**Homo sapiens CHEK1 – Serine/threonine-protein kinase Chk1 (entries 1 to 232 of 465)**

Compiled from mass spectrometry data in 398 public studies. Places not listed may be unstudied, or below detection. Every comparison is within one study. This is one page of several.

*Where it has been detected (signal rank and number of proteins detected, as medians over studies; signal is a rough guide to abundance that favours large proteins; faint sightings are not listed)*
JJN-3 cells	#1200 of 8400 (1 study)
2-cell embryo	#1300 of 6100 (1 study)
MAST109 cells	#1600 of 8700 (1 study)
Mast97 cells	#1700 of 8700 (1 study)
MOLT-4 cells	#1400 of 5600 (2 studies, 1200 to 1600)
NALM-6 cells	#1800 of 8100 (1 study)
LS180 cells	#2200 of 11000 (1 study)
hESC-derived organoids	#1800 of 7200 (1 study)
NBL-S cells	#1400 of 3900 (1 study)
NLF cells	#1300 of 3600 (1 study)
stem cell-derived cerebral organoids	#1700 of 5600 (1 study)
SK-N-BE(2) cells (Homo sapiens with Human alphaherpesvirus 3)	#1700 of 5600 (1 study)
embryonic stem cells	#2100 of 8100 (4 studies, 1700 to 2500)
iPSC-derived neurons	#1900 of 6300 (2 studies, 1700 to 2100)
NCI-H929 cells	#2200 of 8500 (1 study)
induced pluripotent stem cells	#2100 of 7500 (16 studies, middle half 1700 to 2400)
HL-60 cells	#1800 of 5700 (3 studies, 1600 to 3300)
T-ALL cells	#2100 of 7500 (1 study)
embryoid bodies	#2200 of 7200 (1 study)
ovarian clear cell carcinoma cells	#2000 of 6100 (1 study)
KBM-7 cells	#2300 of 7500 (1 study)
A673 cells	#2100 of 6300 (1 study)
LS1034 cells	#2400 of 7900 (1 study)
neuroblastoma cells	#1700 of 3800 (1 study)
lymphoma cell lines	#2600 of 9100 (1 study)
HaCaT cells (Homo sapiens with Human alphaherpesvirus 1)	#2100 of 5800 (1 study)
CD8+ CAR-T cells	#2200 of 6400 (1 study)
SK-N-BE(2) cells	#2200 of 6600 (2 studies, 1900 to 2600)
SNU-C5 cells (Homo sapiens with Escherichia coli)	#2700 of 9100 (1 study)
T cells	#1900 of 4200 (2 studies, 1400 to 2400)
SNU-C5 cells	#2600 of 8000 (1 study)
KCNR cells	#2700 of 8700 (1 study)
UM-UC-3 cells	#2100 of 5200 (1 study)
Jurkat cells	#2400 of 6500 (14 studies, middle half 1900 to 2900)
MDA-MB-231-LM2 cells	#2300 of 5600 (1 study)
1321N1 cells	#3200 of 11000 (1 study)
NT2-D1 cells	#2200 of 4800 (1 study)
Burkitt lymphoma tumor	#2200 of 4900 (1 study)
neural progenitor cells	#2700 of 7300 (3 studies, 2600 to 3700)
KG-1a cells	#2400 of 6000 (1 study)
colon cancer cells	#2500 of 6100 (1 study)
Caco-2 cells	#2400 of 5700 (4 studies, 1700 to 4300)
MOLM-13 cells	#2600 of 6600 (2 studies, 1400 to 3800)
trophectoderm-like cells	#3000 of 8600 (1 study)
iPS cells	#2200 of 4300 (3 studies, 2100 to 3000)
SW480 cells	#2800 of 7400 (6 studies, 2400 to 4400)
MEL202 R625G-DEG cells	#2900 of 7900 (1 study)
blastocyst	#2500 of 5800 (1 study)
U-937 cells	#2600 of 6100 (4 studies, 1600 to 3500)
Ramos cells	#2700 of 6700 (2 studies, 2200 to 3300)
HMC3 cells	#3100 of 8200 (1 study)
H460 cells	#2800 of 6500 (1 study)
HepG2 cells	#3100 of 8200 (7 studies, 1000 to 6100)
HPAC cells	#2700 of 6100 (1 study)
K029A cells	#2800 of 6600 (1 study)
HT-29 cells	#3200 of 8300 (4 studies, 2300 to 3800)
telencephalic organoids	#2700 of 5900 (1 study)
SH-SY5Y cells	#3300 of 8700 (7 studies, 2600 to 4300)
HCT116 cells	#2900 of 6700 (18 studies, middle half 2600 to 3800)
TEX cells	#2900 of 6800 (1 study)
Caco-2 cells (Homo sapiens with Severe acute respiratory syndrome coronavirus 2)	#2500 of 4900 (3 studies, 2400 to 2700)
MDA-MB-468 cells	#3000 of 6700 (3 studies, 2400 to 3800)
BLM cells	#3200 of 7700 (1 study)
HAP1 cells	#3100 of 7100 (9 studies, middle half 2800 to 3700)
H9 embryonic stem cells	#2500 of 4600 (1 study)
neural stem cells	#3400 of 8400 (2 studies, 2700 to 4000)
SW620 cells	#3000 of 6700 (4 studies, 2100 to 3700)
VCaP cells	#3100 of 7100 (1 study)
QBI-293 cells	#3100 of 7000 (1 study)
K562 cells	#3000 of 6500 (18 studies, middle half 2700 to 3200)
HEL92.1.7 cells	#2800 of 5800 (1 study)
T24 cells	#3300 of 7700 (2 studies, 2000 to 4600)
prostate cancer cells	#3400 of 8400 (2 studies, 2400 to 4500)
ChiPS4 cells	#2300 of 3900 (1 study)
OCI-Ly1 cells	#3300 of 7900 (1 study)
HUVEC-CS cells	#2900 of 5900 (1 study)
HEL cells	#2800 of 5500 (1 study)
KG-1 cells	#2900 of 6000 (1 study)
pluripotent stem cells	#2800 of 5600 (1 study)
T47D cells	#2900 of 5700 (2 studies, 2300 to 3400)
JeKo-1 cells	#2800 of 5500 (1 study)
BT-549 cells	#3300 of 7500 (1 study)
Panc-1 cells	#3200 of 6800 (4 studies, 2700 to 3700)
293T cells	#3400 of 7600 (1 study)
293T cells (Homo sapiens with Severe acute respiratory syndrome coronavirus 2)	#3400 of 7600 (1 study)
OCI-AML2 cells	#2800 of 5200 (2 studies, 1600 to 4100)
iPSC-derived cardiomyocyte differentiation culture	#2600 of 4400 (1 study)
HT-1080 cells	#3600 of 8200 (3 studies, 2800 to 4300)
LP-1 cells	#3600 of 8100 (1 study)
SCC13 cells	#2600 of 4400 (1 study)
iPSC-derived astrocytes (Homo sapiens with JC polyomavirus)	#3400 of 7600 (1 study)
Flp-In T-REx 293 cells	#3600 of 8300 (1 study)
OE33 cells	#3000 of 5500 (1 study)
RC-K8 cells	#3500 of 7800 (1 study)
PLB-985 cells	#3100 of 5900 (1 study)
THP-1 cells	#3200 of 6100 (5 studies, 1400 to 3500)
HMy2.C1R cells	#3600 of 7700 (1 study)
Ishikawa cells	#3300 of 6800 (1 study)
TIG-3 cells	#3300 of 6700 (1 study)
UT-7 cells	#3100 of 5900 (1 study)
HEK293T cells	#3400 of 7000 (22 studies, middle half 2800 to 3700)
HFFF-TERT fibroblasts (Homo sapiens with Vaccinia virus)	#3400 of 6900 (2 studies, 3100 to 3700)
MDA-MB-231 cells	#3300 of 6400 (13 studies, middle half 2800 to 4200)
NCI-H1568 cells	#3500 of 7200 (1 study)
A375 cells	#3200 of 6100 (7 studies, 2700 to 4000)
LM2 cells	#3600 of 7400 (1 study)
Calu-3 cells (Homo sapiens with Severe acute respiratory syndrome coronavirus 2)	#3600 of 7400 (1 study)
22Rv1 cells	#3400 of 6600 (2 studies, 3300 to 3500)
Kasumi-1 cells	#3000 of 5200 (2 studies, 2200 to 3900)
cerebral organoids	#3100 of 5400 (1 study)
liver sinusoidal endothelial cells	#3500 of 6800 (1 study)
NCI-H660 cells	#4100 of 9500 (1 study)
U2OS cells	#3500 of 6700 (9 studies, middle half 2800 to 4400)
Merkel cell carcinoma xenograft tumor (Homo sapiens with Mus musculus)	#4400 of 11000 (1 study)
C-28/I2 cells	#2600 of 3800 (1 study)
RKO cells	#3600 of 7300 (3 studies, 2200 to 4100)
fibroblasts (Homo sapiens with Murine respirovirus)	#3700 of 7300 (1 study)
SUM159PT cells	#3400 of 6400 (3 studies, 3300 to 4300)
SKOV3-IP1 cells	#3400 of 6300 (1 study)
CD4+ CAR-T cells	#3100 of 5100 (1 study)
U1 cells (Homo sapiens with Human immunodeficiency virus 1)	#3500 of 6400 (1 study)
Calu-3 cells	#3700 of 7400 (1 study)
SK-OV-3 cells	#2700 of 3900 (1 study)
KM12L4a cells	#3200 of 5600 (1 study)
A549 cells (Homo sapiens with Simian adenovirus Y25 with Severe acute respiratory syndrome coronavirus 2)	#3500 of 6400 (1 study)
D283 Med cells	#4200 of 9600 (1 study)
cancer cell lines	#3700 of 7300 (1 study)
EGI-1 cells	#3300 of 5800 (1 study)
cultured cancer cells	#4000 of 8300 (1 study)
iPSC-derived cardiac cells	#3600 of 6800 (1 study)
MM.1S cells	#3700 of 7000 (3 studies, 2400 to 4400)
SW1463 cells	#4100 of 8600 (1 study)
LS174T cells	#3400 of 6000 (1 study)
HEK293 cells	#3700 of 7100 (25 studies, middle half 3100 to 4200)
LNCaP AI cells	#3600 of 6700 (1 study)
VL-17A cells	#3500 of 6100 (1 study)
OPM-2 cells	#4000 of 8100 (1 study)
A2780 cells	#3900 of 7600 (2 studies, 3200 to 4500)
HFFF-TERT fibroblasts	#3700 of 6900 (2 studies, 3200 to 4300)
MFM223 and MDA-MB-231 cells	#3700 of 6900 (1 study)
DLD-1 cells	#4000 of 7800 (4 studies, 1800 to 4800)
LPS141 cells	#4100 of 8200 (1 study)
glioblastoma cells	#3800 of 7200 (1 study)
SaOS-2 cells	#3800 of 7000 (1 study)
SD-1 cells	#3400 of 5700 (1 study)
OCI-AML3 cells	#3300 of 5200 (2 studies, 2900 to 3700)
MD55A3 cells	#4000 of 7700 (1 study)
CD4+ T cells	#4000 of 7700 (2 studies, 3600 to 4500)
KM12C cells	#3800 of 6800 (1 study)
EA.hy926 cells	#4100 of 7900 (2 studies, 4100 to 4200)
A375R cells	#3500 of 5600 (1 study)
glioma stem cells	#4300 of 8500 (2 studies, 3900 to 4700)
GP2d cells	#3700 of 6200 (1 study)
NCI-H1975 cells	#4200 of 7900 (1 study)
HaCaT cells	#4300 of 8400 (3 studies, 1800 to 6300)
dermal fibroblasts	#3700 of 6100 (2 studies)
SK-MEL-147 cells	#4200 of 8000 (1 study)
MV4-11 cells	#4100 of 7400 (3 studies, 1600 to 4100)
SK-BR-3 cells	#3600 of 5600 (1 study)
GAMG cells	#4100 of 7400 (1 study)
KM12SM cells	#3900 of 6700 (1 study)
NCI-H2030 cells	#4300 of 7900 (1 study)
SET-2 cells	#3700 of 5900 (1 study)
Flp-In 293 cells	#4200 of 7700 (1 study)
T-REx-293 cells	#4000 of 7100 (2 studies, 3400 to 4700)
OECM-1 cells	#3900 of 6700 (1 study)
A549-ACE2 cells	#3600 of 5700 (2 studies, 3300 to 4000)
MEG-01 cells	#4100 of 7400 (1 study)
SW1990 cells	#4100 of 7000 (1 study)
SEM cells	#4400 of 8100 (1 study)
BT-474 cells	#4300 of 7700 (2 studies, 3800 to 4700)
Huh7 cells (Homo sapiens with Severe acute respiratory syndrome coronavirus 2)	#4200 of 7600 (1 study)
A549 cells	#4100 of 7100 (12 studies, middle half 3400 to 4400)
OCI-AML5 cells	#3700 of 5900 (1 study)
DU145 cells	#3800 of 6200 (2 studies, 3500 to 4100)
GSC456 glioblastoma stem cells	#4100 of 7000 (1 study)
LNCaP cells	#4600 of 8800 (1 study)
tumor pericytes	#3700 of 5600 (1 study)
Huh7 cells	#4300 of 7600 (7 studies, 2200 to 5000)
SK-MEL-28 cells	#5100 of 11000 (1 study)
EBC-1 cells	#4100 of 7100 (1 study)
IMR-90 cells	#4300 of 7500 (1 study)
A549-ACE2 cells (Homo sapiens with Severe acute respiratory syndrome coronavirus 2)	#3800 of 5700 (2 studies, 3300 to 4300)
ME-1 cells	#3800 of 5800 (1 study)
HCT-15 cells	#3700 of 5400 (1 study)
iPSC-derived midbrain progenitor cells	#4100 of 6700 (1 study)
HCCLM3 cells	#3900 of 5800 (1 study)
MCF-7 cells	#4500 of 7900 (4 studies, 3200 to 5200)
Mono-Mac-6 cells	#3900 of 6000 (1 study)
renal proximal tubular epithelial cells (Homo sapiens with BK polyomavirus)	#4400 of 7500 (1 study)
iPSC-derived cardiomyocytes	#5300 of 11000 (1 study)
NB4 cells	#3900 of 6000 (1 study)
osteosarcoma cells	#4300 of 7100 (1 study)
giant cell tumor of bone cells	#4300 of 7000 (1 study)
SKM-1 cells	#4000 of 6000 (1 study)
PC-3 cells	#4400 of 7500 (3 studies, 4200 to 6200)
RS4;11 cells	#3900 of 5800 (1 study)
urothelial cells (Homo sapiens with BK polyomavirus)	#4500 of 7500 (1 study)
MIA PaCa-2 cells	#4300 of 7000 (3 studies, 4200 to 4600)
A431 cells	#4600 of 7900 (1 study)
fibroblasts	#4500 of 7300 (3 studies, 3600 to 4900)
Ewing sarcoma cells	#4500 of 7300 (1 study)
germinal vesicle oocytes	#4100 of 6000 (1 study)
HFFF-TERT fibroblasts (Homo sapiens with Human betaherpesvirus 5)	#4200 of 6200 (1 study)
colorectal cancer organoids	#4200 of 6300 (2 studies, 4100 to 4400)
LX-2 cells	#4600 of 7300 (2 studies, 4500 to 4600)
mesangial cells	#4500 of 6800 (1 study)
ovarian tumor	#5100 of 8900 (1 study)
BE(2)-C cells	#4700 of 7400 (1 study)
renal proximal tubular epithelial cells	#4700 of 7500 (1 study)
HFFF-TERT fibroblasts (Homo sapiens with human cytomegalovirus)	#4600 of 7300 (1 study)
urothelial cells	#4700 of 7500 (1 study)
MCF10A cells	#4700 of 7500 (2 studies, 3600 to 5900)
AML cells	#4400 of 6600 (1 study)
HEK293 Flp-In cells	#5000 of 8400 (1 study)
COR-L24 cells	#5100 of 8500 (1 study)
SK-MEL-2 cells	#4500 of 6600 (1 study)
BJ-5ta cells	#4500 of 6400 (1 study)
OV81.2 cells	#4700 of 7200 (1 study)
WM239A cells	#4700 of 7200 (1 study)
foreskin fibroblasts	#4700 of 7200 (1 study)
1BR3-hTERT cells	#4800 of 7400 (1 study)
SU.86.86 cells	#5100 of 7900 (1 study)
gastric cancer cell lines	#5100 of 7500 (1 study)
BT-20 cells	#5400 of 8100 (1 study)
kidney tubular epithelial cells	#5800 of 9200 (1 study)
A549 cells (Homo sapiens with Influenza A virus)	#5600 of 8600 (1 study)
PSN1 cells	#6000 of 8900 (1 study)

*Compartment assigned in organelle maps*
nucleus	U2OS cells
cytosol	NCI-H2009 cells

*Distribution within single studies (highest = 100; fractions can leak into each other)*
haematopoietic and lymphoid cancer cell lines 100, pleura cancer cell lines 62, large intestine cancer cell lines 50, bone cancer cell lines 48, down to biliary tract cancer cell lines 26
HCC1187 cells 100, HCC1569 cells 99, HCC1937 cells 90, HCC1954 cells 73, down to MCF7 cells 44